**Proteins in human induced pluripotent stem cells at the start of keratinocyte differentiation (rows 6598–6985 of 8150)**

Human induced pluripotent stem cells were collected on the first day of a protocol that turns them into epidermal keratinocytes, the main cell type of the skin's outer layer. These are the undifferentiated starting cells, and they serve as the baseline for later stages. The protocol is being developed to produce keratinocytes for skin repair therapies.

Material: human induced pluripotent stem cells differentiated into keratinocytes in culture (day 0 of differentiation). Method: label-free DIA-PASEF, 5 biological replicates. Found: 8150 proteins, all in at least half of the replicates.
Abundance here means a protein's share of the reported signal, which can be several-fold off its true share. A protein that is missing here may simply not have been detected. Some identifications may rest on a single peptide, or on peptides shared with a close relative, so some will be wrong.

- ADAT3 Probable inactive tRNA-specific adenosine deaminase-like protein 3: 11 ppm
- ABL2 Tyrosine-protein kinase ABL2: 11 ppm
- EPHX3 Epoxide hydrolase 3: 11 ppm
- ORAI1 Calcium release-activated calcium channel protein 1: 11 ppm
- CHPF2 Chondroitin sulfate glucuronyltransferase: 11 ppm
- PCIF1 mRNA (2'-O-methyladenosine-N(6)-)-methyltransferase: 11 ppm
- DSE Dermatan-sulfate epimerase: 11 ppm
- CGAS Cyclic GMP-AMP synthase: 11 ppm
- NAXD ATP-dependent (S)-NAD(P)H-hydrate dehydratase: 11 ppm
- IGFBPL1 Insulin-like growth factor-binding protein-like 1: 11 ppm, seen in 3 of 5
- PIBF1 Progesterone-induced-blocking factor 1: 11 ppm
- CCDC8 Coiled-coil domain-containing protein 8: 11 ppm
- ATG2B Autophagy-related protein 2 homolog B: 11 ppm
- CNNM4 Metal transporter CNNM4: 11 ppm
- C15orf40 UPF0235 protein C15orf40: 11 ppm
- GPD1L Glycerol-3-phosphate dehydrogenase 1-like protein: 11 ppm
- SDC1 Syndecan-1: 11 ppm
- HSD17B11 Estradiol 17-beta-dehydrogenase 11: 11 ppm
- CDC42EP3 Cdc42 effector protein 3: 11 ppm
- AEN Apoptosis-enhancing nuclease: 11 ppm
- VANGL1 Vang-like protein 1: 11 ppm
- PKP1 Plakophilin-1: 11 ppm
- ENOSF1 Mitochondrial enolase superfamily member 1: 11 ppm
- MLYCD Malonyl-CoA decarboxylase, mitochondrial: 11 ppm
- ATAT1 Alpha-tubulin N-acetyltransferase 1: 11 ppm
- TGFBRAP1 Transforming growth factor-beta receptor-associated protein 1: 11 ppm
- PPM1L Protein phosphatase 1L: 11 ppm
- SNX15 Sorting nexin-15: 10 ppm
- MARVELD1 MARVEL domain-containing protein 1: 10 ppm
- NOMO1 BOS complex subunit NOMO1: 10 ppm
- ZNF316 Zinc finger protein 316: 10 ppm
- JPH2 Junctophilin-2: 10 ppm
- PPP1R11 E3 ubiquitin-protein ligase PPP1R11: 10 ppm
- RAB29 Ras-related protein Rab-7L1: 10 ppm
- CUEDC2 CUE domain-containing protein 2: 10 ppm
- MAP3K2 Mitogen-activated protein kinase kinase kinase 2: 10 ppm
- FAM110A Protein FAM110A: 10 ppm
- APBA2 Amyloid-beta A4 precursor protein-binding family A member 2: 10 ppm
- FAM3A Protein FAM3A: 10 ppm
- GLTP Glycolipid transfer protein: 10 ppm
- TMEM179B Transmembrane protein 179B: 10 ppm
- BRPF1 Peregrin: 10 ppm
- NOL12 Nucleolar protein 12: 10 ppm, seen in 4 of 5
- STBD1 Starch-binding domain-containing protein 1: 10 ppm, seen in 4 of 5
- MICOS13 MICOS complex subunit MIC13: 10 ppm
- SMARCA2 SWI/SNF-related matrix-associated actin-dependent regulator of chromatin subfamily A member 2: 10 ppm
- DOLK Dolichol kinase: 10 ppm, seen in 4 of 5
- ZNF511 Zinc finger protein 511: 10 ppm
- TMEM223 Transmembrane protein 223: 10 ppm, seen in 4 of 5
- LINGO1 Leucine-rich repeat and immunoglobulin-like domain-containing nogo receptor-interacting protein 1: 10 ppm
- TSTD2 Thiosulfate sulfurtransferase/rhodanese-like domain-containing protein 2: 10 ppm
- ENGASE Cytosolic endo-beta-N-acetylglucosaminidase: 10 ppm
- PLEKHA7 Pleckstrin homology domain-containing family A member 7: 10 ppm
- CASZ1 Zinc finger protein castor homolog 1: 10 ppm
- ZNF280C Zinc finger protein 280C: 10 ppm
- LDAF1 Lipid droplet assembly factor 1: 10 ppm
- POLR1H DNA-directed RNA polymerase I subunit RPA12: 10 ppm
- SRGAP1 SLIT-ROBO Rho GTPase-activating protein 1: 10 ppm
- NCBP2AS2 Protein NCBP2AS2: 10 ppm
- KCTD13 BTB/POZ domain-containing adapter for CUL3-mediated RhoA degradation protein 1: 10 ppm, seen in 4 of 5
- KRT80 Keratin, type II cytoskeletal 80: 10 ppm, seen in 4 of 5
- APTX Aprataxin: 10 ppm
- PHC2 Polyhomeotic-like protein 2: 10 ppm, seen in 4 of 5
- FAM241B Protein FAM241B: 10 ppm
- BAG1 BAG family molecular chaperone regulator 1: 10 ppm
- ZBED5 Zinc finger BED domain-containing protein 5: 10 ppm
- NUDT8 Mitochondrial coenzyme A diphosphatase NUDT8: 10 ppm
- RASSF7 Ras association domain-containing protein 7: 10 ppm
- ZNF202 Zinc finger protein 202: 10 ppm
- RFXAP Regulatory factor X-associated protein: 10 ppm
- NHSL1 NHS-like protein 1: 10 ppm
- CEP55 Centrosomal protein of 55 kDa: 10 ppm
- ZNF90 Zinc finger protein 90: 10 ppm
- PCNT Pericentrin: 10 ppm
- PIGG GPI ethanolamine phosphate transferase 2, catalytic subunit: 10 ppm
- AMACR Alpha-methylacyl-CoA racemase: 10 ppm
- SIAE Sialate O-acetylesterase: 10 ppm
- ACTMAP Actin maturation protease: 10 ppm
- PRXL2C Peroxiredoxin-like 2C: 10 ppm
- H6PD GDH/6PGL endoplasmic bifunctional protein: 10 ppm
- TUBA8 Tubulin alpha-8 chain: 10 ppm
- TTC13 Tetratricopeptide repeat protein 13: 10 ppm
- SEZ6L2 Seizure 6-like protein 2: 10 ppm
- B3GLCT Beta-1,3-glucosyltransferase: 10 ppm
- FAM177A1 Protein FAM177A1: 10 ppm
- PIAS2 E3 SUMO-protein ligase PIAS2: 10 ppm
- PPM1D Protein phosphatase 1D: 10 ppm
- MOB3B MOB kinase activator 3B: 10 ppm
- FKBPL FK506-binding protein-like: 10 ppm, seen in 4 of 5
- ATCAY Caytaxin: 10 ppm
- DOP1B Protein DOP1B: 10 ppm
- EGFR Epidermal growth factor receptor: 10 ppm
- SPTY2D1 Protein SPT2 homolog: 10 ppm
- MITD1 MIT domain-containing protein 1: 10 ppm
- L3HYPDH Trans-3-hydroxy-L-proline dehydratase: 10 ppm
- NSUN4 5-cytosine rRNA methyltransferase NSUN4: 10 ppm
- FAM210A Protein FAM210A: 10 ppm
- SLC35F2 Solute carrier family 35 member F2: 10 ppm
- LHX5 LIM/homeobox protein Lhx5: 10 ppm
- LAPTM4B Lysosomal-associated transmembrane protein 4B: 10 ppm
- LARP1B La-related protein 1B: 10 ppm
- KAT5 Histone acetyltransferase KAT5: 10 ppm
- ANKRD52 Serine/threonine-protein phosphatase 6 regulatory ankyrin repeat subunit C: 10 ppm, seen in 4 of 5
- SLC20A2 Sodium-dependent phosphate transporter 2: 10 ppm
- ZFAT Zinc finger protein ZFAT: 10 ppm
- S100A10 Protein S100-A10: 10 ppm
- USP37 Ubiquitin carboxyl-terminal hydrolase 37: 10 ppm
- ZNF655 Zinc finger protein 655: 10 ppm
- RWDD1 RWD domain-containing protein 1: 10 ppm
- RLF Zinc finger protein Rlf: 10 ppm
- TRPC4AP Short transient receptor potential channel 4-associated protein: 10 ppm
- SNAPC4 snRNA-activating protein complex subunit 4: 10 ppm
- CIC Protein capicua homolog: 10 ppm
- COMMD10 COMM domain-containing protein 10: 10 ppm
- ZNF568 Zinc finger protein 568: 10 ppm
- LAPTM4A Lysosomal-associated transmembrane protein 4A: 10 ppm
- AGPAT2 1-acyl-sn-glycerol-3-phosphate acyltransferase beta: 10 ppm, seen in 4 of 5
- RGP1 RAB6A-GEF complex partner protein 2: 10 ppm
- GMIP GEM-interacting protein: 10 ppm
- GPATCH2 G patch domain-containing protein 2: 10 ppm
- ARHGEF4 Rho guanine nucleotide exchange factor 4: 10 ppm, seen in 4 of 5
- LRCH1 Leucine-rich repeat and calponin homology domain-containing protein 1: 10 ppm
- NFATC1 Nuclear factor of activated T-cells, cytoplasmic 1: 9.9 ppm, seen in 4 of 5
- TMEM50A Transmembrane protein 50A: 9.9 ppm
- ASB8 Ankyrin repeat and SOCS box protein 8: 9.9 ppm, seen in 4 of 5
- DCUN1D3 DCN1-like protein 3: 9.9 ppm
- PGAP6 Post-GPI attachment to proteins factor 6: 9.9 ppm
- USP33 Ubiquitin carboxyl-terminal hydrolase 33: 9.9 ppm
- CCDC77 Coiled-coil domain-containing protein 77: 9.9 ppm
- ZNF696 Zinc finger protein 696: 9.9 ppm
- CHAC2 Glutathione-specific gamma-glutamylcyclotransferase 2: 9.9 ppm
- NR2C2 Nuclear receptor subfamily 2 group C member 2: 9.9 ppm
- MUL1 Mitochondrial ubiquitin ligase activator of NFKB 1: 9.9 ppm
- SIPA1L2 Signal-induced proliferation-associated 1-like protein 2: 9.9 ppm
- UIMC1 BRCA1-A complex subunit RAP80: 9.9 ppm
- CD200 OX-2 membrane glycoprotein: 9.9 ppm
- UBE2J1 Ubiquitin-conjugating enzyme E2 J1: 9.9 ppm
- PRKAR1B cAMP-dependent protein kinase type I-beta regulatory subunit: 9.9 ppm
- KLRG2 Killer cell lectin-like receptor subfamily G member 2: 9.9 ppm
- CDC42BPG Serine/threonine-protein kinase MRCK gamma: 9.9 ppm
- LZTR1 Leucine-zipper-like transcriptional regulator 1: 9.9 ppm
- CDC42EP4 Cdc42 effector protein 4: 9.9 ppm
- DOLPP1 Dolichyldiphosphatase 1: 9.9 ppm
- DNLZ DNL-type zinc finger protein: 9.8 ppm
- RPP14 Ribonuclease P protein subunit p14: 9.8 ppm
- HELB DNA helicase B: 9.8 ppm
- SARM1 NAD(+) hydrolase SARM1: 9.8 ppm, seen in 4 of 5
- TWSG1 Twisted gastrulation protein homolog 1: 9.8 ppm
- RAP2A Ras-related protein Rap-2a: 9.8 ppm
- PLEKHA8 Pleckstrin homology domain-containing family A member 8: 9.8 ppm, seen in 4 of 5
- SRXN1 Sulfiredoxin-1: 9.8 ppm
- HMGN4 High mobility group nucleosome-binding domain-containing protein 4: 9.8 ppm
- MYORG Myogenesis-regulating glycosidase: 9.8 ppm
- SIPA1L3 Signal-induced proliferation-associated 1-like protein 3: 9.8 ppm
- SERPINB4 Serpin B4: 9.8 ppm
- CASP14 Caspase-14: 9.8 ppm, seen in 4 of 5
- ZNF507 Zinc finger protein 507: 9.8 ppm
- SPICE1 Spindle and centriole-associated protein 1: 9.8 ppm
- PARP12 Protein mono-ADP-ribosyltransferase PARP12: 9.8 ppm
- INO80 Chromatin-remodeling ATPase INO80: 9.8 ppm
- DNAJB2 DnaJ homolog subfamily B member 2: 9.8 ppm
- ZFHX2 Zinc finger homeobox protein 2: 9.8 ppm
- VANGL2 Vang-like protein 2: 9.8 ppm
- STK25 Serine/threonine-protein kinase 25: 9.8 ppm
- TRMT61B tRNA (adenine(58)-N(1))-methyltransferase, mitochondrial: 9.8 ppm
- CAMSAP2 Calmodulin-regulated spectrin-associated protein 2: 9.8 ppm
- MYO19 Unconventional myosin-XIX: 9.7 ppm
- ACAP1 Arf-GAP with coiled-coil, ANK repeat and PH domain-containing protein 1: 9.7 ppm
- NANP N-acylneuraminate-9-phosphatase: 9.7 ppm
- HRAS GTPase HRas: 9.7 ppm
- FAM234B Protein FAM234B: 9.7 ppm
- ACD Adrenocortical dysplasia protein homolog: 9.7 ppm
- APOBEC3F DNA dC->dU-editing enzyme APOBEC-3F: 9.7 ppm
- RASSF4 Ras association domain-containing protein 4: 9.7 ppm
- DCAF16 DDB1- and CUL4-associated factor 16: 9.7 ppm
- IAH1 Isoamyl acetate-hydrolyzing esterase 1 homolog: 9.7 ppm
- SERPINE1 Plasminogen activator inhibitor 1: 9.7 ppm, seen in 3 of 5
- SELENOS Selenoprotein S: 9.7 ppm
- EPHB3 Ephrin type-B receptor 3: 9.7 ppm, seen in 4 of 5
- KANSL1 KAT8 regulatory NSL complex subunit 1: 9.7 ppm
- CPT1A Carnitine O-palmitoyltransferase 1, liver isoform: 9.7 ppm
- TNIP1 TNFAIP3-interacting protein 1: 9.7 ppm
- SEPHS2 Selenide, water dikinase 2: 9.7 ppm
- ZNF850 Zinc finger protein 850: 9.7 ppm
- SYN2 Synapsin-2: 9.7 ppm
- KCNH3 Voltage-gated inwardly rectifying potassium channel KCNH3: 9.7 ppm
- AMOTL1 Angiomotin-like protein 1: 9.6 ppm, seen in 3 of 5
- ITPKC Inositol-trisphosphate 3-kinase C: 9.6 ppm
- DTWD1 tRNA-uridine aminocarboxypropyltransferase 1: 9.6 ppm
- IFIT5 Interferon-induced protein with tetratricopeptide repeats 5: 9.6 ppm
- GALNT4 Polypeptide N-acetylgalactosaminyltransferase 4: 9.6 ppm
- GPATCH11 G patch domain-containing protein 11: 9.6 ppm
- CA8 Carbonic anhydrase-related protein: 9.6 ppm
- B4GALT5 Beta-1,4-galactosyltransferase 5: 9.6 ppm, seen in 4 of 5
- C3 Complement C3: 9.6 ppm, seen in 3 of 5
- EXO1 Exonuclease 1: 9.6 ppm
- CD109 CD109 antigen: 9.6 ppm
- B4GALT7 Beta-1,4-galactosyltransferase 7: 9.6 ppm
- PTPN3 Tyrosine-protein phosphatase non-receptor type 3: 9.6 ppm, seen in 4 of 5
- ABRAXAS1 BRCA1-A complex subunit Abraxas 1: 9.6 ppm
- ZNF131 Zinc finger protein 131: 9.6 ppm
- KCNK6 Potassium channel subfamily K member 6: 9.6 ppm
- MANEA Glycoprotein endo-alpha-1,2-mannosidase: 9.6 ppm
- ATP8A1 Phospholipid-transporting ATPase IA: 9.6 ppm
- ZSCAN31 Zinc finger and SCAN domain-containing protein 31: 9.6 ppm
- FBXO21 F-box only protein 21: 9.6 ppm
- TPD52L1 Tumor protein D53: 9.5 ppm
- PKNOX1 Homeobox protein PKNOX1: 9.5 ppm
- TEAD2 Transcriptional enhancer factor TEF-4: 9.5 ppm
- SLC1A4 Neutral amino acid transporter A: 9.5 ppm, seen in 4 of 5
- ARK2N Protein ARK2N: 9.5 ppm
- ZBTB24 Zinc finger and BTB domain-containing protein 24: 9.5 ppm
- NCAM1 Neural cell adhesion molecule 1: 9.5 ppm
- SKIL Ski-like protein: 9.5 ppm
- TRAF5 TNF receptor-associated factor 5: 9.5 ppm
- ZNF551 Zinc finger protein 551: 9.5 ppm
- PHKA1 Phosphorylase b kinase regulatory subunit alpha, skeletal muscle isoform: 9.5 ppm
- EFR3A Protein EFR3 homolog A: 9.5 ppm
- PACS2 Phosphofurin acidic cluster sorting protein 2: 9.5 ppm
- CTDSPL CTD small phosphatase-like protein: 9.5 ppm
- WASF1 Actin-binding protein WASF1: 9.5 ppm
- IBTK Inhibitor of Bruton tyrosine kinase: 9.5 ppm
- RCN3 Reticulocalbin-3: 9.5 ppm, seen in 4 of 5
- PROSER2 Proline and serine-rich protein 2: 9.5 ppm
- ABLIM1 Actin-binding LIM protein 1: 9.5 ppm
- ABHD6 Monoacylglycerol lipase ABHD6: 9.5 ppm
- PEX10 Peroxisome biogenesis factor 10: 9.5 ppm
- LNPEP Leucyl-cystinyl aminopeptidase: 9.5 ppm
- GRIP1 Glutamate receptor-interacting protein 1: 9.5 ppm, seen in 4 of 5
- PALB2 Partner and localizer of BRCA2: 9.5 ppm
- CNKSR1 Connector enhancer of kinase suppressor of ras 1: 9.5 ppm
- SHROOM3 Protein Shroom3: 9.4 ppm
- DENND2B DENN domain-containing protein 2B: 9.4 ppm
- C1orf122 Uncharacterized protein C1orf122: 9.4 ppm
- HINT2 Adenosine 5'-monophosphoramidase HINT2: 9.4 ppm
- SGPP1 Sphingosine-1-phosphate phosphatase 1: 9.4 ppm, seen in 4 of 5
- KLHL42 Kelch-like protein 42: 9.4 ppm
- SH2D5 SH2 domain-containing protein 5: 9.4 ppm
- KCTD1 BTB/POZ domain-containing protein KCTD1: 9.4 ppm
- PAM Peptidyl-glycine alpha-amidating monooxygenase: 9.4 ppm
- LMTK2 Serine/threonine-protein kinase LMTK2: 9.4 ppm
- TMBIM1 Protein lifeguard 3: 9.4 ppm
- DHRSX Polyprenol dehydrogenase: 9.4 ppm
- GGACT Gamma-glutamylaminecyclotransferase: 9.4 ppm, seen in 4 of 5
- RIPK2 Receptor-interacting serine/threonine-protein kinase 2: 9.4 ppm
- CDK8 Cyclin-dependent kinase 8: 9.4 ppm
- GET1 Guided entry of tail-anchored proteins factor 1: 9.4 ppm
- ELL RNA polymerase II elongation factor ELL: 9.4 ppm
- TMEM102 Transmembrane protein 102: 9.4 ppm
- FAAP100 Fanconi anemia core complex-associated protein 100: 9.4 ppm
- POLR3H DNA-directed RNA polymerase III subunit RPC8: 9.4 ppm, seen in 4 of 5
- UBE2W Ubiquitin-conjugating enzyme E2 W: 9.3 ppm
- USP31 Ubiquitin carboxyl-terminal hydrolase 31: 9.3 ppm, seen in 4 of 5
- FARP2 FERM, ARHGEF and pleckstrin domain-containing protein 2: 9.3 ppm
- AZGP1 Zinc-alpha-2-glycoprotein: 9.3 ppm
- TAB2 TGF-beta-activated kinase 1 and MAP3K7-binding protein 2: 9.3 ppm
- FCHSD1 F-BAR and double SH3 domains protein 1: 9.3 ppm
- TEP1 Telomerase protein component 1: 9.3 ppm, seen in 4 of 5
- RGPD1 RANBP2-like and GRIP domain-containing protein 1: 9.3 ppm
- MYO5C Unconventional myosin-Vc: 9.3 ppm
- SARDH Sarcosine dehydrogenase, mitochondrial: 9.3 ppm
- ABCD1 ATP-binding cassette sub-family D member 1: 9.3 ppm
- LGR4 Leucine-rich repeat-containing G-protein coupled receptor 4: 9.3 ppm, seen in 4 of 5
- DPP8 Dipeptidyl peptidase 8: 9.2 ppm
- SPIRE1 Protein spire homolog 1: 9.2 ppm
- ST7 Suppressor of tumorigenicity 7 protein: 9.2 ppm
- TSC22D4 TSC22 domain family protein 4: 9.2 ppm
- ANGPTL2 Angiopoietin-related protein 2: 9.2 ppm
- IER3IP1 Immediate early response 3-interacting protein 1: 9.2 ppm
- EME2 Structure-specific endonuclease subunit EME2: 9.2 ppm, seen in 4 of 5
- RPP21 Ribonuclease P protein subunit p21: 9.2 ppm
- SOX9 Transcription factor SOX-9: 9.2 ppm, seen in 4 of 5
- CALM1/CALM2/CALM3 Calmodulin-1: 9.2 ppm
- PANK3 Pantothenate kinase 3: 9.2 ppm, seen in 4 of 5
- GPS2 G protein pathway suppressor 2: 9.2 ppm, seen in 4 of 5
- TAF5L TAF5-like RNA polymerase II p300/CBP-associated factor-associated factor 65 kDa subunit 5L: 9.2 ppm
- UST Uronyl 2-sulfotransferase: 9.2 ppm
- HAUS3 HAUS augmin-like complex subunit 3: 9.2 ppm
- DESI2 Deubiquitinase DESI2: 9.1 ppm
- ZDHHC5 Palmitoyltransferase ZDHHC5: 9.1 ppm
- ATP4A Potassium-transporting ATPase alpha chain 1: 9.1 ppm
- MIEF1 Mitochondrial dynamics protein MIEF1: 9.1 ppm
- PCLO Protein piccolo: 9.1 ppm
- PGS1 CDP-diacylglycerol--glycerol-3-phosphate 3-phosphatidyltransferase, mitochondrial: 9.1 ppm
- KLF12 Krueppel-like factor 12: 9.1 ppm
- C4A Complement C4-A: 9.1 ppm, seen in 3 of 5
- TNRC6A Trinucleotide repeat-containing gene 6A protein: 9.1 ppm
- DONSON Protein downstream neighbor of Son: 9.1 ppm
- PREX2 Phosphatidylinositol 3,4,5-trisphosphate-dependent Rac exchanger 2 protein: 9.1 ppm
- HMBOX1 Homeobox-containing protein 1: 9.1 ppm
- PIK3R1 Phosphatidylinositol 3-kinase regulatory subunit alpha: 9.1 ppm
- PWWP3A PWWP domain-containing DNA repair factor 3A: 9 ppm
- VPS37B Vacuolar protein sorting-associated protein 37B: 9 ppm
- ZNF667 Zinc finger protein 667: 9 ppm
- TLK1 Serine/threonine-protein kinase tousled-like 1: 9 ppm
- RBCK1 RanBP-type and C3HC4-type zinc finger-containing protein 1: 9 ppm
- TRIQK Triple QxxK/R motif-containing protein: 9 ppm, seen in 4 of 5
- PI4KB Phosphatidylinositol 4-kinase beta: 9 ppm
- SRSF8 Serine/arginine-rich splicing factor 8: 9 ppm
- ARHGEF39 Rho guanine nucleotide exchange factor 39: 9 ppm
- PJA2 E3 ubiquitin-protein ligase Praja-2: 9 ppm
- DCP2 m7GpppN-mRNA hydrolase: 9 ppm
- CEP95 Centrosomal protein of 95 kDa: 9 ppm
- GBA2 Non-lysosomal glucosylceramidase: 9 ppm
- SMPD2 Sphingomyelin phosphodiesterase 2: 9 ppm
- JAM3 Junctional adhesion molecule C: 9 ppm
- FZD7 Frizzled-7: 9 ppm
- DZIP3 E3 ubiquitin-protein ligase DZIP3: 9 ppm
- NDFIP1 NEDD4 family-interacting protein 1: 9 ppm, seen in 4 of 5
- RFK Riboflavin kinase: 9 ppm
- AMOTL2 Angiomotin-like protein 2: 9 ppm
- CLCN5 H(+)/Cl(-) exchange transporter 5: 9 ppm
- KLC3 Kinesin light chain 3: 8.9 ppm
- ZNF689 Zinc finger protein 689: 8.9 ppm
- AKAP10 A-kinase anchor protein 10, mitochondrial: 8.9 ppm
- TMEM168 Transmembrane protein 168: 8.9 ppm
- MAFG Transcription factor MafG: 8.9 ppm
- CCM2 Cerebral cavernous malformations 2 protein: 8.9 ppm
- ERICH1 Glutamate-rich protein 1: 8.9 ppm
- RAPGEF6 Rap guanine nucleotide exchange factor 6: 8.9 ppm
- PPP1R9B Neurabin-2: 8.9 ppm
- TENT2 Poly(A) RNA polymerase GLD2: 8.9 ppm
- PROSER1 Proline and serine-rich protein 1: 8.9 ppm, seen in 4 of 5
- FAM8A1 Protein FAM8A1: 8.9 ppm
- PTER N-acetyltaurine hydrolase: 8.9 ppm
- TSTD1 Thiosulfate:glutathione sulfurtransferase: 8.9 ppm
- NCEH1 Neutral cholesterol ester hydrolase 1: 8.9 ppm
- TIMP1 Metalloproteinase inhibitor 1: 8.9 ppm
- PDCD7 Programmed cell death protein 7: 8.9 ppm
- MARCHF7 E3 ubiquitin-protein ligase MARCHF7: 8.9 ppm
- GNA12 Guanine nucleotide-binding protein subunit alpha-12: 8.9 ppm
- ZNF616 Zinc finger protein 616: 8.9 ppm
- TEX2 Testis-expressed protein 2: 8.9 ppm
- FAM118A Protein FAM118A: 8.9 ppm, seen in 4 of 5
- FAM221A Protein FAM221A: 8.9 ppm
- CADPS2 Calcium-dependent secretion activator 2: 8.8 ppm
- NAB2 NGFI-A-binding protein 2: 8.8 ppm
- MPV17 Mitochondrial inner membrane protein Mpv17: 8.8 ppm
- TCIRG1 V-type proton ATPase 116 kDa subunit a 3: 8.8 ppm
- SLC26A2 Sulfate transporter: 8.8 ppm
- ESPL1 Separin: 8.8 ppm
- PRKG1 cGMP-dependent protein kinase 1: 8.8 ppm
- ZNF595 Zinc finger protein 595: 8.8 ppm
- KANSL3 KAT8 regulatory NSL complex subunit 3: 8.8 ppm
- BBS4 BBSome complex member BBS4: 8.8 ppm
- HECTD4 Probable E3 ubiquitin-protein ligase HECTD4: 8.8 ppm
- NEK4 Serine/threonine-protein kinase Nek4: 8.8 ppm
- UNK RING finger protein unkempt homolog: 8.8 ppm
- MAF1 Repressor of RNA polymerase III transcription MAF1 homolog: 8.8 ppm
- CCDC198 Factor associated with metabolism and energy: 8.8 ppm
- PARD6G Partitioning defective 6 homolog gamma: 8.8 ppm
- AP4M1 AP-4 complex subunit mu-1: 8.8 ppm, seen in 4 of 5
- RND2 Rho-related GTP-binding protein RhoN: 8.8 ppm
- COX7C Cytochrome c oxidase subunit 7C, mitochondrial: 8.8 ppm
- SSBP2 Single-stranded DNA-binding protein 2: 8.8 ppm, seen in 4 of 5
- ZER1 Protein zer-1 homolog: 8.8 ppm
- KRT23 Keratin, type I cytoskeletal 23: 8.8 ppm, seen in 3 of 5
- MAST4 Microtubule-associated serine/threonine-protein kinase 4: 8.8 ppm, seen in 4 of 5
- RTP5 Receptor-transporting protein 5: 8.8 ppm, seen in 3 of 5
- SRD5A3 Polyprenal reductase: 8.8 ppm
- SEL1L3 Protein sel-1 homolog 3: 8.8 ppm
- HUS1 Checkpoint protein HUS1: 8.7 ppm
- LIN9 Protein lin-9 homolog: 8.7 ppm
- COP1 E3 ubiquitin-protein ligase COP1: 8.7 ppm
- DALRD3 DALR anticodon-binding domain-containing protein 3: 8.7 ppm
- THEM6 Protein THEM6: 8.7 ppm
- RFX5 DNA-binding protein RFX5: 8.7 ppm
- PFKFB3 6-phosphofructo-2-kinase/fructose-2,6-bisphosphatase 3: 8.7 ppm
- FAM222B Protein FAM222B: 8.7 ppm
- SLC49A4 Solute carrier family 49 member 4: 8.7 ppm, seen in 4 of 5
- LRRC42 Leucine-rich repeat-containing protein 42: 8.7 ppm
- TASP1 Threonine aspartase 1: 8.7 ppm
- STARD4 StAR-related lipid transfer protein 4: 8.7 ppm
- FBXO38 F-box only protein 38: 8.7 ppm
- MRPL10 Large ribosomal subunit protein uL10m: 8.7 ppm
- FIGNL1 Fidgetin-like protein 1: 8.7 ppm
- SPHK2 Sphingosine kinase 2: 8.7 ppm
- NFU1 NFU1 iron-sulfur cluster scaffold homolog, mitochondrial: 8.7 ppm
- TMCC1 Transmembrane and coiled-coil domains protein 1: 8.7 ppm
- ZFP91 E3 ubiquitin-protein ligase ZFP91: 8.7 ppm
- PJA1 E3 ubiquitin-protein ligase Praja-1: 8.7 ppm
- IRF6 Interferon regulatory factor 6: 8.7 ppm
- METAP1D Methionine aminopeptidase 1D, mitochondrial: 8.7 ppm
- ATP13A3 Polyamine-transporting ATPase 13A3: 8.7 ppm
- CLEC16A Protein CLEC16A: 8.7 ppm
- MX1 Interferon-induced GTP-binding protein Mx1: 8.7 ppm, seen in 4 of 5
- CNTN1 Contactin-1: 8.7 ppm
- PLEKHG4B Pleckstrin homology domain-containing family G member 4B: 8.7 ppm